Elmo3 Engulfment and cell motility protein 3 in Mus musculus

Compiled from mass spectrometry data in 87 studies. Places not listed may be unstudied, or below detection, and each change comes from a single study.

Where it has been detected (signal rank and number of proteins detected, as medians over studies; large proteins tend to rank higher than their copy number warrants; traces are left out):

colon epithelial cells | rank 1600 of 7300 (2 studies, 1200 to 2000)
distal colon | rank 2100 of 6000 (1 study)
ileum | rank 2200 of 6100 (1 study)
cortical thymic epithelial cells | rank 1500 of 2900 (1 study)
pancreas | rank 2500 of 7400 (2 studies, 2500 to 2600)
proximal colon | rank 2300 of 5900 (1 study)
colon epithelium (Mus musculus with Citrobacter rodentium) | rank 2600 of 6300 (1 study)
kidney tubules | rank 2800 of 6100 (2 studies, 2700 to 2800)
gastric epithelial cells | rank 2500 of 4400 (1 study)
kidney | rank 3000 of 5900 (14 studies, middle half 2700 to 3300)
Paneth cells | rank 2700 of 4600 (1 study)
lung | rank 3400 of 7000 (9 studies, middle half 2700 to 4500)
fetal liver HSPCs | rank 2600 of 3800 (1 study)
cecum | rank 2700 of 4200 (1 study)
intestinal epithelial cells | rank 3600 of 7300 (1 study)
colon | rank 3900 of 8200 (4 studies, 2500 to 4700)
liver | rank 3400 of 6300 (34 studies, middle half 3100 to 3700)
paw skin | rank 3600 of 6900 (2 studies, 3400 to 3800)
Paneth cells (Mus musculus with Salmonella enterica) | rank 2900 of 4600 (1 study)
intestine | rank 3500 of 6200 (2 studies, 2900 to 4100)
hepatocytes | rank 4100 of 7700 (2 studies, 3400 to 4900)
LM3 cells | rank 3700 of 5800 (1 study)
small intestine | rank 4100 of 6900 (1 study)
glomeruli | rank 5000 of 9700 (1 study)
mini-oocytes | rank 4000 of 6000 (1 study)
mIMCD3 cells | rank 3800 of 5400 (1 study)
small cell lung cancer cells | rank 3900 of 5700 (1 study)
stomach | rank 4600 of 7700 (3 studies, 1600 to 5500)
subcutaneous adipose tissue | rank 4900 of 8700 (1 study)
visceral adipose tissue | rank 5100 of 8700 (1 study)
large intestine | rank 4700 of 7300 (1 study)
brain | rank 5300 of 8800 (2 studies, 4600 to 5900)
thymus | rank 5100 of 8000 (1 study)
spermatogonia | rank 4900 of 7300 (1 study)
brain endothelial cells | rank 4900 of 7200 (1 study)
hepatoma cells | rank 5500 of 8600 (1 study)
kidney glomerulus | rank 6100 of 8800 (1 study)

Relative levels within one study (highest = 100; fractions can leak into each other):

kidney 100, liver 72, brain 24
fractions of 4T1 cells: large extracellular vesicles 100, 2800 g pellet 77, small extracellular vesicles 60, motile vesicles 38, down to blebbisomes 20

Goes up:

mini-gut organoids grown from mouse Lgr5+ intestinal stem cells in Matrigel; differentiated enterocyte-like state (Wnt inhibition with IWP-2) vs crypt-like state (Wnt stimulation with CHIR99021): 2-fold (n=3)
mini-gut organoids grown in Matrigel from mouse Lgr5+ intestinal stem cells; differentiated (Wnt inhibition, IWP-2) vs crypt-like (Wnt stimulation, CHIR99021): 1.9-fold (n=3)
mouse kidney medullary (KM) cells; ethanol vs untreated, in wild-type cells: quantified only in WT EtOH (n=3)

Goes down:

single pre-implantation mouse embryos; mTOR inhibitor (5 days) vs normal E4.5: quantified only in E4.5 normal (n=4)
cultured mouse cells with mutant ZNG1 vs cultured mouse cells with wild-type ZNG1; ZNG1 mutant vs wild type, both with Beng50: 1.8-fold (n=4)
liver of mice; liver-specific Lonp1 knockout vs wild type: 1.7-fold (n=3)

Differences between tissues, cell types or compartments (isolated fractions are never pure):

extracellular vesicles from mouse 4T1 breast cancer cells; MoVes vs large EVs: 3-fold lower (n=3)
Mus musculus; villi vs crypts, both pair-fed: 2.7-fold higher (n=7)
Mus musculus; kidney vs brain: 4.2-fold higher (n=2)
Mus musculus; liver vs brain: 3-fold higher (n=2)